Title: Xenopus laevis ahctf1 (Protein ELYS)

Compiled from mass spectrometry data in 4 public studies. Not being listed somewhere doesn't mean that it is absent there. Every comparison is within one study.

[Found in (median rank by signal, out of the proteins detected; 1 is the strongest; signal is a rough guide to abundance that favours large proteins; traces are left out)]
oocytes | no. 3100 of 5100 (1 study)

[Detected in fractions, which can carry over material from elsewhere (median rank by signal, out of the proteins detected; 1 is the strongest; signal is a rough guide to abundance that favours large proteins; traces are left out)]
egg extract, chromatin | no. 28 of 460 (1 study)

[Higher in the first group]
Ran-L43E and PEG 3350 (lamin assembly conditions) vs buffer only [sucrose gradient fraction 10 of interphase egg extract from Xenopus laevis]: 3.1-fold (n=3)

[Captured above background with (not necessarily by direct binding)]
SCAI-N antibody pull-down vs control IgG [antibody pull-downs from Xenopus laevis egg extract]: 20-fold (n=4)
SCAI-C antibody pull-down vs control IgG [antibody pull-downs from Xenopus laevis egg extract]: 7.4-fold (n=4)